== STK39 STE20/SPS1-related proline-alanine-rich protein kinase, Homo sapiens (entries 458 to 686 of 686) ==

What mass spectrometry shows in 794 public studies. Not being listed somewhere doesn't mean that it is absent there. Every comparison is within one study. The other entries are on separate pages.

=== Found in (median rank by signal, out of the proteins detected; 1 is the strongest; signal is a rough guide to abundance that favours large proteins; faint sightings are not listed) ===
• astrocytes (Homo sapiens with Human immunodeficiency virus 1 with Severe acute respiratory syndrome coronavirus 2) — #3600 of 5600 (1 study)
• A549-ACE2 cells — #3600 of 5700 (3 studies, 3500 to 3800)
• craniopharyngioma — #3500 of 5300 (1 study)
• SaOS-2 cells — #4000 of 7000 (1 study)
• KG-1 cells — #3800 of 6000 (1 study)
• microglia — #4100 of 7200 (1 study)
• SK-MEL-2 cells — #3900 of 6600 (1 study)
• blood neutrophils — #3400 of 5000 (1 study)
• A549-hACE2 cells — #4000 of 6700 (1 study)
• neutrophils — #3500 of 5000 (1 study)
• umbilical vein endothelial cells — #3900 of 6500 (1 study)
• brain microvascular endothelial cells — #3600 of 5300 (3 studies, 1900 to 4300)
• placenta barrier model — #4100 of 7000 (1 study)
• A549-hACE2 cells (Homo sapiens with Severe acute respiratory syndrome coronavirus 2) — #4000 of 6700 (1 study)
• blood outgrowth endothelial cells — #4500 of 8300 (1 study)
• peripheral blood leukemia cells — #3800 of 5700 (2 studies, 3700 to 3800)
• ovarian tumor — #4300 of 7300 (3 studies, 3400 to 4900)
• SNU-423 cells — #4000 of 6600 (1 study)
• cardiac endothelial cells — #4600 of 8400 (1 study)
• vertebra — #3800 of 5700 (1 study)
• hepatocytes — #3600 of 5100 (1 study)
• skin tumor — #4000 of 6500 (1 study)
• Hep3B2.1-7 cells — #4100 of 6600 (1 study)
• T47D cells — #3800 of 5600 (1 study)
• N/TERT-1 keratinocytes — #4200 of 6900 (1 study)
• HUVEC-CS cells — #3900 of 5900 (1 study)
• QBI-293 cells — #4300 of 7000 (1 study)
• NB4 cells — #4000 of 6000 (1 study)
• fibroblasts (Homo sapiens with Human betaherpesvirus 5) — #4300 of 6900 (1 study)
• NCI-H1568 cells — #4400 of 7200 (1 study)
• OECM-1 cells — #4400 of 6700 (1 study)
• SET-2 cells — #4100 of 5900 (1 study)
• prostate cancer cells — #5000 of 8400 (2 studies, 3800 to 6100)
• head and neck squamous cell carcinoma tumor — #5200 of 9200 (1 study)
• hESC-derived organoids — #4700 of 7200 (1 study)
• liver sinusoidal endothelial cells — #4700 of 6800 (1 study)
• embryoid bodies — #4900 of 7200 (1 study)
• endothelial colony forming cells — #5800 of 8300 (1 study)

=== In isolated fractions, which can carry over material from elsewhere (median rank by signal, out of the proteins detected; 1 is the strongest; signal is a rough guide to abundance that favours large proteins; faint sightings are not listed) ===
• brain white matter, myelin — #210 of 4600 (1 study)
• RT4 cells, amyloid fraction — #220 of 1300 (1 study)
• spinal cord, synaptoneurosomes — #590 of 5500 (1 study)
• seminal plasma, extracellular vesicles — #410 of 2200 (1 study)
• cerebral cortex, insoluble fraction — #340 of 1200 (1 study)
• frontal cortex, sarkosyl-insoluble fraction — #470 of 2100 (1 study)
• HCT116 cells, cytoplasm — #560 of 3000 (2 studies, 310 to 800)
• fibroblasts, cytosol (Homo sapiens with Murine respirovirus) — #950 of 5900 (1 study)
• HCT116 cells, membranes — #800 of 3800 (1 study)
• fibroblasts, cytosol — #1000 of 6100 (1 study)
• Jurkat cells, extracellular vesicles — #910 of 4600 (1 study)
• cerebral cortex, microvessels — #1300 of 6100 (1 study)
• neuroblastoma xenograft, plasma membrane — #1200 of 4400 (1 study)
• engineered vascular tissue, ECM-enriched extract (guanidine) — #2300 of 7800 (1 study)
• engineered vascular tissue, soluble extract — #2400 of 8100 (1 study)

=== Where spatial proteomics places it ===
• cytosol — HEK293 cells, SGBS adipocytes, iPSC-CMs, A549 cells

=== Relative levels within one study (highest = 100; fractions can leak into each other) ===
• HCC70 cells 100, HCC1954 cells 98, HCC1937 cells 83, MCF7 cells 76, down to SK-BR-3 cells 31
• HCC1937 cells 100, MDA-MB-231 cells 82, SUM185PE cells 57, MDA-MB-468 cells 55, down to HCC2157 cells 16
• foreskin fibroblasts 100, induced pluripotent stem cells 45, embryoid bodies 41
• HT-29 cells 100, RKO cells 33, induced pluripotent stem cells 21
• foreskin fibroblasts 100, embryonic stem cells 55, embryoid bodies 45
• REH cells cell surface 100, SUP-B15 cells cell surface 99, TOM-1 cells cell surface 91, SEM cells cell surface 76, down to BEL-1 cells cell surface 17
• RS4;11 cells 100, U-937 cells 63, PL-21 cells 36, ML-2 cells 34, down to UT-7 cells 4
• SK-MEL-1 cells 100, SK-MEL-3 cells 63, SH-4 cells 61, RPMI-7951 cells 54, down to A375 cells 18
• COG-LL-319h cells 100, MHH-CALL-3 cells 87, SUP-B15 cells 86, P30-OHKUBO cells 81, down to CCRF-SB cells 20
• COR-L24 cells 100, TT cells 49, SU.86.86 cells 15, KYSE-270 cells 3
• Jurkat cells 100, SK-N-AS cells 69, CAL-33 cells 66, HEK293T cells 23
• adipocytes 100, white adipose tissue 53, stromal vascular fraction 36
• HCT116 cells 100, RPE1 cells 49, HEK293T cells 19, U2OS cells 17
• SNU-182 cells 100, HepG2 cells 98, SNU-387 cells 88, Hep3B cells 31, down to PLC/PRF/5 cells 3
• Jurkat cells 100, NCI-H2030 cells 51, MCF7 cells 49, SK-MEL-147 cells 47, down to SK-MEL-2 cells 23
• Panc 10.05 cells 100, AsPC-1 cells 94, HPAC cells 59, PANC-1 cells 21, down to MIA PaCa-2 cells 10
• Jurkat cells 100, LNCaP cells 96, HepG2 cells 47, RKO cells 41, down to K562 cells 1
• NCI-H1975 cells culture medium 100, NCI-H1437 cells culture medium 70, NCI-H23 cells culture medium 45
• fractions of neural stem cells: cytosol 100, whole 73, nucleus 24
• NOMO-1 cells 100, MOLM-16 cells 86, K562 cells 25

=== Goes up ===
• extracellular vesicles isolated from human amniotic fluid; term vs second trimester gestation: 2.5-fold (n=6)
• human Calu-3 cells; SARS-CoV-2 infection (24 h) vs mock: 2-fold (n=3)
• human clear cell renal cell carcinoma (ccRCC) cell line cells; STBD1 siRNA knockdown vs control siRNA: 1.5-fold (n=3)
• human cerebral organoids derived from stem cells; day 43 vs day 0 of differentiation: 1.3-fold (n=4)
• human cerebral organoids derived from stem cells; day 70 vs day 0 of differentiation: 1.6-fold (n=4)
• human cerebral organoids derived from stem cells; day 120 vs day 0 of differentiation: 1.5-fold (n=4)
• 10-week cortical organoids differentiated from human induced pluripotent stem cells vs human induced pluripotent stem cells (UCLiOO017-A-1 line); cortical organoids (IDMA medium) vs undifferentiated iPSCs: 3.3-fold (n=3)
• 10-week cortical organoids differentiated from human induced pluripotent stem cells vs human induced pluripotent stem cells (UCLiOO017-A-1 line); cortical organoids (BrainPhys medium) vs undifferentiated iPSCs: 3.6-fold (n=3)
• adipocytes differentiated in culture from stromal vascular fraction cells of human subcutaneous adipose tissue; rosiglitazone vs solvent control: 2-fold (n=7)
• FACS-sorted erythroid cells from in vitro differentiation of human CD34+ hematopoietic stem and progenitor cells; late basophilic stage vs proerythroblast/early basophilic stage: 2.6-fold (n=4)
• FACS-sorted erythroid cells from in vitro differentiation of human CD34+ hematopoietic stem and progenitor cells; polychromatophilic stage vs late basophilic stage: 3.7-fold (n=4)
• microdissected parenchymal regions of pancreas from pancreatic ductal adenocarcinoma patients; neoplastic parenchyma vs histologically healthy acinar parenchyma: 1.9-fold (n=9)
• frontal cortex tissue homogenates from human donors; Alzheimer's disease (Braak 4-6) vs non-demented controls (Braak 0-3): 1.8-fold (n=30)
• human HEK293T cells; chronic heat stress 39 °C for 4 days vs 37 °C, Hsp90β knockout: 1.5-fold (n=3)
• human HT-29 colorectal adenocarcinoma cells; 25 µM mitragynine (24 h) vs DMSO vehicle: 1.5-fold (n=5)
• human Huh7 hepatoma cells; MERS-CoV infection (24 h) vs mock: 1.4-fold (n=3)
• human hiPSC-derived Ngn2-induced neurons vs human hiPSCs; Ngn2-induced neurons (18 days) vs hiPSCs: 4.9-fold (n=2)
• H9 human embryonic stem cells differentiating into induced neurons by NGN2 induction; day 1 vs day 0 of neuronal differentiation: 1.5-fold (n=2)
• H9 human embryonic stem cells differentiating into induced neurons by NGN2 induction; day 2 vs day 0 of neuronal differentiation: 1.6-fold (n=2)
• H9 human embryonic stem cells differentiating into induced neurons by NGN2 induction; day 4 vs day 0 of neuronal differentiation: 1.7-fold (n=2)
• H9 human embryonic stem cells differentiating into induced neurons by NGN2 induction; day 6 vs day 0 of neuronal differentiation: 1.8-fold (n=2); this study has 3 more such comparisons
• human iPSC-derived NGN2-induced glial-free excitatory neurons (igNeurons) differentiated from iPSCs; 9 days of differentiation vs undifferentiated iPSCs: 2.2-fold (n=3)
• human iPSC-derived NGN2-induced glial-free excitatory neurons (igNeurons) differentiated from iPSCs; day 40 neurons vs undifferentiated iPSCs: 4.9-fold (n=3)
• human iPSC-derived cells carrying doxycycline-inducible NGN2, cultured feeder-free; day 7 of neuronal induction vs undifferentiated iPSCs: 2.2-fold (n=3)
• human iPSC-derived cells carrying doxycycline-inducible NGN2, cultured feeder-free; day 14 of neuronal induction vs undifferentiated iPSCs: 2.7-fold (n=3)
• human iPSC-derived cardiomyocytes; day 60 vs day 5 of maturation, wild type: 7.7-fold (n=3)
• human iPSC-derived cardiomyocytes; day 60 vs day 5 of maturation, cTnC D65A mutant: 5.5-fold (n=3)
• human KOLF2.1J iPSCs differentiated into neurons in culture; day 7 of neuronal differentiation vs undifferentiated iPSCs: 1.8-fold (n=5)
• human KOLF2.1J iPSCs differentiated into neurons in culture; day 10 of neuronal differentiation vs undifferentiated iPSCs: 2.5-fold (n=5)
• human KOLF2.1J iPSCs differentiated into neurons in culture; day 14 of neuronal differentiation vs undifferentiated iPSCs: 2.9-fold (n=5)
• human KOLF2.1J iPSCs differentiated into neurons in culture; day 21 of neuronal differentiation vs undifferentiated iPSCs: 3.4-fold (n=5)
• human KOLF2.1J iPSCs differentiated into neurons in culture; day 28 of neuronal differentiation vs undifferentiated iPSCs: 4.4-fold (n=5)
• human jejunal enteroids derived from adult stem cells; basal-out suspension culture vs Matrigel culture, both in differentiation medium for 6 days: 2.2-fold (n=4)
• human jejunal enteroids derived from adult stem cells; apical-out suspension culture vs Matrigel culture, both in differentiation medium for 6 days: 1.6-fold (n=4)
• human JMSU1 bladder cancer cells; erdafitinib-resistant vs parental: 2.2-fold (n=3)
• human K562 chronic myeloid leukemia cells and their imatinib-resistant derivative ImR; imatinib-resistant ImR vs parental K562, both drug-free: 1.8-fold (n=4)
• immortalized human KM155C25 skeletal muscle satellite cells; differentiation day 4 (96 h) vs proliferating myoblasts (day -1): 1.4-fold (n=3)
• liver tissue from patients with hepatocellular carcinoma; hepatocellular carcinoma tumor vs adjacent non-tumor tissue: 2.5-fold (n=124)
• human LNCaP cells grown in charcoal-stripped serum medium; 10 nM R1881 vs ethanol vehicle: 3.3-fold (n=3)
• human LUHMES cells differentiated towards neurons in culture; day 15 of differentiation vs day 0, wild type: 2.1-fold (n=3)
• lung tissue of non-small cell lung cancer patients; lung tumor vs normal tumor-adjacent tissue: 1.7-fold (n=25)
• human MCF7 breast cancer cells; tamoxifen-resistant (TAMR) vs parental, both serum-starved and unstimulated: 1.9-fold (n=3)
• human MCF7 breast cancer cells; tamoxifen-resistant (TAMR) cells with 4-hydroxytamoxifen vs parental cells in normal medium: 1.8-fold (n=3)
• human MDA-MB-231 triple-negative breast cancer cells; radioresistant vs parental (radiosensitive): 1.7-fold (n=3)
• chromatin-enriched fraction of human H9 naive pluripotent stem cells; DNMT3L knockout vs wild type: 1.5-fold (n=3)
• human high-grade serous ovarian cancer cells; BCL2 inhibitor (72 h) vs DMSO: 4.8-fold (n=3)
• human high-grade serous ovarian cancer cells; MEK inhibitor (72 h) vs DMSO: 5-fold (n=3)
• human ReNcell neural stem cells differentiated into neurons; day 8 vs day 0 of neuronal induction, 2D culture: 1.5-fold (n=2)
• human ReNcell neural stem cells differentiated into neurons; day 18 vs day 0 of neuronal induction, 2D culture: 1.5-fold (n=2)
• human RPE1 cells arrested in G1 with palbociclib; palbociclib 6 days vs 2 days: 1.3-fold (n=3)
• human RPE1 cells arrested in G1 with palbociclib; enlarged cells vs contact-inhibited cells, both in palbociclib for 6 days: 1.5-fold (n=3)
• human SUM159 breast cancer cells; MZ1-resistant vs parental: 2.4-fold (n=4)
• human SW620 colorectal adenocarcinoma cells vs human SW480 colorectal adenocarcinoma cells; SW620 vs SW480 cells: 1.3-fold (n=3)
• human naive pluripotent stem cells differentiated in 2D culture toward trophectoderm; 2% DMSO vs N2B27 medium without DMSO: 1.7-fold
• human U-2 OS osteosarcoma cells; CPSF6 knockdown vs non-silencing control, both at 37 °C: 1.7-fold (n=4)
• human U-2 OS osteosarcoma cells; CPSF6 knockdown vs non-silencing control, both at 32 °C: 1.6-fold (n=4)
• human VCaP prostate cancer cells after 2 days in hormone-deprived medium; 1 nM R1881 for 28 h vs DMSO: 1.6-fold (n=3)

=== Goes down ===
• human 22Rv1 prostate cancer cells vs human RWPE-1 benign prostate epithelial cells; 22Rv1 prostate cancer cells vs benign RWPE-1 cells, both in MEM: 1.5-fold (n=3)
• human 22Rv1 prostate cancer cells expressing CRISPRi; PTGES3 CRISPRi knockdown vs control sgRNA: 2-fold (n=3)
• primary B cells isolated from human peripheral blood and cultured; EBV infection (2 days) vs uninfected: 1.4-fold (n=3)
• primary B cells isolated from human peripheral blood and cultured; EBV infection (4 days) vs uninfected: 2.1-fold (n=3)
• primary B cells isolated from human peripheral blood and cultured; EBV infection (7 days) vs uninfected: 2.6-fold (n=3)
• primary B cells isolated from human peripheral blood and cultured; EBV infection (14 days) vs uninfected: 4-fold (n=3)
• primary B cells isolated from human peripheral blood and cultured; EBV infection (28 days) vs uninfected: 5.1-fold (n=3)
• chromatin fraction of human BLaER1 cells; 24 h after induction vs uninduced, both DMSO vehicle: 1.6-fold (n=3)
• human colon cancer epithelial cells in culture; PCM554 vs control: 1.5-fold (n=3)
• human CRL-1620 brain cancer cells; Plasmax vs EMEM culture medium: 1.9-fold (n=3)
• human neocortex-derived neuroepithelial stem cell cultures; 30 days of differentiation vs undifferentiated stem cells: 3.2-fold (n=3)
• human neocortex-derived neuroepithelial stem cell cultures; 60 days of differentiation vs undifferentiated stem cells: 6.9-fold (n=3)
• human neocortex-derived neuroepithelial stem cell cultures; 90 days of differentiation vs undifferentiated stem cells: 4.6-fold (n=3)
• human neocortex-derived neuroepithelial stem cell cultures; 120 days of differentiation vs undifferentiated stem cells: 2.5-fold (n=2)
• human NCI-H1299 lung adenocarcinoma cells; PFN1 overexpression vs empty vector: 2.5-fold (n=3)
• human HCT116 colorectal carcinoma cells; auranofin vs untreated control: 1.8-fold (n=3)
• human HCT116 colorectal cancer cells; CSC-enriched spheroids in serum-free 3D culture vs adherent parental cells in serum-containing medium: 20-fold (n=3)
• human HEK293 cells grown on galactose medium; HA-tagged Orf9b expression vs mock, in TOM70 knockdown cells: quantified only in KD mock (n=4)
• human HEK293T cells; chronic heat stress 39 °C for 1 day vs 37 °C, wild type: 1.5-fold (n=3)
• human HEK293T cells; MG132 vs DMSO in complete medium: 1.5-fold (n=4)
• human Hep3B hepatoma cells with endogenous PNPLA3 (HiBiT-tagged); PNPLA3-I148M vs wild-type PNPLA3: 1.6-fold (n=8)
• human Hep3B hepatoma cells with endogenous PNPLA3 (HiBiT-tagged); PNPLA3-I148M vs wild-type PNPLA3, both treated with oleic acid for 16 h: 1.5-fold (n=8)
• human Ff-I01 iPSCs differentiated into hepatocyte-like cells in 2D culture; day 4 of differentiation vs day 0 iPSCs: 1.6-fold (n=2)
• human Ff-I01 iPSCs differentiated into hepatocyte-like cells in 2D culture; day 7 of differentiation vs day 0 iPSCs: 2.7-fold (n=3)
• human Ff-I01 iPSCs differentiated into hepatocyte-like cells in 2D culture; day 9 of differentiation vs day 0 iPSCs: 2.6-fold (n=3)
• human Ff-I01 iPSCs differentiated into hepatocyte-like cells in 2D culture; day 11 of differentiation vs day 0 iPSCs: 4.2-fold (n=3); this study has 3 more such comparisons
• human K029A melanoma cells; chronic BRAF-inhibitor resistant vs parental, both DMSO-treated: 1.5-fold (n=3)
• human LNCaP prostate cancer cells grown as 3D organoids in matrix; bicalutamide-resistant vs parental: 3.1-fold (n=4)
• human LNCaP prostate cancer cells grown as 3D organoids in matrix; apalutamide-resistant vs parental: 5.4-fold (n=4)
• early-stage non-small cell lung cancer tumours; squamous cell carcinoma vs adenocarcinoma: 1.3-fold (n=32)
• serum-free culture medium of human MDA-MB-231 breast cancer cells; palbociclib (7 days) vs DMSO: 1.4-fold (n=3)
• pancreatic cells differentiated in vitro from human embryonic stem cell line HUES8; day 59 duct-like organoids vs day 13 pancreatic progenitors: 1.5-fold (n=3)
• human PC3 prostate cancer cells vs human RWPE-1 benign prostate epithelial cells; PC3 prostate cancer cells vs benign RWPE-1 cells, both in MEM: 1.8-fold (n=3)
• human RC-K8 lymphoma cell clones; ZNF217 knockout vs wild type: 2.3-fold (n=4)
• human SEM B-cell acute lymphoblastic leukemia cells carrying an auxin-inducible degron on CTCF; CTCF degradation by IAA (24 h) vs untreated: 1.3-fold (n=3)
• human SEM B-cell acute lymphoblastic leukemia cells carrying an auxin-inducible degron on CTCF; CTCF degradation by IAA (48 h) vs untreated: 1.5-fold (n=3)
• human SKOV3-IP1 ovarian cancer cells; 500 nM decitabine vs untreated: 2.4-fold (n=3)
• in vitro stimulated primary human T cells; chronic vs acute stimulation at day 6: 1.9-fold (n=3)
• in vitro stimulated primary human T cells; chronic vs acute stimulation at day 8: 1.6-fold (n=3)
• formalin-fixed paraffin-embedded testis biopsies from men with azoospermia; Sertoli cell only syndrome vs obstructive azoospermia with normal spermatogenesis: 2.7-fold (n=9)
• PMA-differentiated human THP-1 macrophages vs human THP-1 cells; PMA-differentiated M0 macrophages vs undifferentiated THP-1 monocytes: 2.3-fold (n=3)
• human WERI-RB1 retinoblastoma cells; etoposide-resistant WERI-ETOR vs parental WERI-RB1: 2-fold (n=5)

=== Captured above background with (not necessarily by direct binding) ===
• His-tag pull-downs from cultured human cells; His-VAPA pull-down vs His-GFP alone: 4.9-fold (n=4)
• anti-AGT immunoprecipitates from human HEK293 cells; AGT-Mi-expressing cells vs untransfected cells, anti-AGT pull-down: 4.3-fold (n=3)
• Strep-Tactin pull-downs from human HEK293 cells with doxycycline-induced tagged protein expression; SLC12A6 pull-down vs GFP-SH control pull-down: quantified only in SLC12A6 bait (n=2)
• anti-Drp1 nanotrap and GFP-Trap pull-downs from soluble lysates of human HEK293 cells; Drp1 nanotrap D63 pull-down vs GFP-Trap control: quantified only in D63 nanotrap (n=3)
• anti-GFP pull-downs from human HEK293 cells; GFP-NRBP1 pull-down vs wild-type cells (no GFP), untreated: 3.5-fold (n=5, technical repeats)
• anti-GFP pull-downs from human HEK293 cells; GFP-NRBP1 pull-down vs wild-type cells (no GFP), both treated with 0.5 M sorbitol for 30 min: 3.8-fold (n=5, technical repeats)
• Strep affinity pull-downs from human HEK293T cells; TwinStrep-AMPK alpha1 pull-down vs vector control pull-down: 4-fold (n=3)
• XO44 kinase-probe pull-downs from human HEK293T cells; XO44 probe vs no probe: quantified only in probe only (n=2)
• Af1521 macrodomain pull-downs from human HEK293T cells expressing YFP-PARP14 vs empty control-bead pull-downs from human HEK293T cells expressing YFP-PARP14; Af1521 beads vs empty beads, with wild-type PARP14 expressed: 4.1-fold (n=5, technical repeats)
• Af1521 macrodomain pull-downs from human HEK293T cells expressing YFP-PARP14 vs empty control-bead pull-downs from human HEK293T cells expressing YFP-PARP14; Af1521 beads vs empty beads, with macrodomain 1 mutant PARP14 expressed: 2.9-fold (n=5, technical repeats)
• anti-FLAG pull-downs from human HEK293T cells; FLAG-USP19 pull-down vs FLAG-MXRA8 pull-down: 2.3-fold (n=4)
• anti-HA pull-downs from human HT29 colorectal cancer cells with doxycycline-induced transgene; POU5F1B-HA pull-down vs GFP control: 3.1-fold (n=3)
• probe-labelled proteins enriched by NeutrAvidin pull-down from human Jurkat cells; probe XO44 (2 µM, 1 h) vs DMSO: 4.1-fold (n=3)
• XO44 probe pull-downs from human MV4-11 cells; 1 µM XO44 probe vs no probe (DMSO only): quantified only in Probe only (n=2)
• streptavidin pull-downs from human RPE1 cells; XO44 probe vs DMSO without probe: quantified only in RPE1 XO44 (n=2)
• anti-GFP nanobody pull-downs from nuclear extracts of human U2OS cells; YFP-PML pull-down vs wild-type control pull-down, both treated with 1 uM arsenic for 2 h: quantified only in YFP-PML arsenic (n=4)

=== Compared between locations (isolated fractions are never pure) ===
• Homo sapiens; primary adipocytes vs stromal vascular fraction: 2.8-fold higher (n=7)
• extracellular vesicles isolated by density gradient from postmortem brain tissue of individuals with Alzheimer's disease; density fraction 4 (endo-lysosomal-enriched EVs) vs fraction 1 (plasma membrane-enriched EVs): 2.2-fold higher (n=8)
• Homo sapiens CD4+ T cells; nucleus vs cytosol, resting cells: 4.1-fold lower (n=3)
• Homo sapiens CD4+ T cells; membrane/organelle fraction vs cytosol, resting cells: 3.6-fold lower (n=3)
• Homo sapiens; fibroblasts vs iPSCs: 2.2-fold higher (n=3)
• Homo sapiens; foreskin fibroblasts vs H9 embryonic stem cells: 1.5-fold higher (n=3)
• Homo sapiens; foreskin fibroblasts vs HS980 embryonic stem cells: 1.8-fold higher (n=3)
• Homo sapiens; HCT116 vs HCT15 cells, both with BSA vehicle: 5.8-fold higher (n=6)
• Homo sapiens HEK293F cells; nuclear fraction vs cytoplasmic fraction: 6.1-fold lower (n=4)
• Homo sapiens; HepG2 cells vs PH5CH hepatocytes: 5.4-fold higher (n=3)
• Homo sapiens; HT-29 cells vs iPSCs: 4.6-fold higher (n=3)
• Homo sapiens iPSC-derived cortical neurons; neurites vs somata, wild-type ZNF804A: 2.7-fold higher (n=5)
• human neural stem cells; nucleus vs whole cell input: 3.1-fold lower (n=4)
• human neural stem cells; nucleus vs cytosol: 4.2-fold lower (n=4)
• Homo sapiens; hSYN1::dTomato+ neurons vs SOX2::EGFP+ progenitors at day 90: 1.9-fold lower (n=3)
• Homo sapiens; hSYN1::dTomato+ neurons vs SOX2::EGFP+ progenitors at day 120: 1.6-fold lower (n=3)
• Homo sapiens cell surface; RS4;11 B-ALL cells vs EBV B lymphoblastoid cells: quantified only in RS4;11 (n=3)
• Homo sapiens; whole adipose tissue vs stromal vascular fraction: 1.6-fold higher (n=7)
• laser-microdissected formalin-fixed post-mortem human brain tissue; white matter vs cortex in control brain: 1.8-fold higher (n=3)

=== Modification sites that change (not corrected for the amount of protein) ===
• K520 acetylation (Q9UEW8): human HAP1 cells; HDAC3 knockout with catalytically inactive HDAC3 vs wild type: 1.4-fold lower (n=3)
• S370 phosphorylation (Q9UEW8): human OVCAR5 ovarian cancer cells; cisplatin for 24 h vs untreated, V5 control cells: 11-fold higher (n=4)
• S370 phosphorylation (Q9UEW8): human pluripotent stem cells differentiating into cerebral organoids; 4 days vs 0 min of differentiation: 1.4-fold lower (n=4)
• S370 phosphorylation (Q9UEW8): human pluripotent stem cells differentiating into cerebral organoids; 8 days vs 0 min of differentiation: 1.4-fold lower (n=4)
• S370 and/or S371 phosphorylation (Q9UEW8): human HaCaT cells; 10% serum (10 min) vs untreated: 2.3-fold higher (n=4)
• S370 and/or S371 phosphorylation (Q9UEW8): human ML-1 cells; 10% serum (10 min) vs untreated: 4.8-fold higher (n=4)
• S371 phosphorylation (Q9UEW8): human NCI-H358 lung cancer cells; MRTX1257 (72 h) vs DMSO: 1.4-fold lower (n=4)
• S371 phosphorylation (Q9UEW8): human OVCAR5 ovarian cancer cells; cisplatin for 24 h vs untreated, V5-CT45 cells: 2.2-fold lower (n=4)
• S371 phosphorylation (Q9UEW8): human pluripotent stem cells differentiating into cerebral organoids; 4 days vs 0 min of differentiation: 1.6-fold lower (n=4)
• S371 phosphorylation (Q9UEW8): human pluripotent stem cells differentiating into cerebral organoids; 8 days vs 0 min of differentiation: 1.3-fold lower (n=4)
• S371 phosphorylation (Q9UEW8): human T24 bladder cancer cells; hypoxia and glucose deprivation vs normoxia and glucose-replete: 2.6-fold lower (n=3)
• S385 phosphorylation (Q9UEW8): washed blood platelets from healthy adult volunteers; CRP-XL (10 µg/ml, 5 min) vs resting: 1.6-fold lower (n=5)
• S385 phosphorylation (Q9UEW8): human PANC-1 pancreatic carcinoma cells; vvDD-IL2 vaccinia virus infection vs mock: 1.4-fold lower (n=4)
• S385 phosphorylation (Q9UEW8): human RPE1 epithelial cells; DYRK1B-SFB overexpression (doxycycline, 36 h) vs DYRK1B control line: 1.7-fold lower (n=2)
• S385 phosphorylation (Q9UEW8): differentiated human SGBS adipocytes at day 12; 2 µM rosiglitazone vs solvent control: 2.8-fold higher (n=4)
• S385 phosphorylation (Q9UEW8): human SW837 colorectal cancer cells; MRTX1257 (72 h) vs DMSO: 2.4-fold lower (n=4)
• T354 phosphorylation (Q9UEW8): human MDA-MB-231 breast cancer cells; 500 nM HSND80 (4 h) vs DMSO: 3-fold lower (n=4)
• T354 phosphorylation (Q9UEW8): human PANC-1 pancreatic carcinoma cells; vvDD-IL2 vaccinia virus infection vs mock: 1.4-fold lower (n=4)
• T354 phosphorylation (Q9UEW8): human retinal pigment epithelial cells; USP7 inhibitor (4 h) vs untreated: 1.5-fold lower (n=2)
• T354 phosphorylation (Q9UEW8): human T24 bladder cancer cells; hypoxia and glucose deprivation vs normoxia and glucose-replete: 2.5-fold lower (n=3)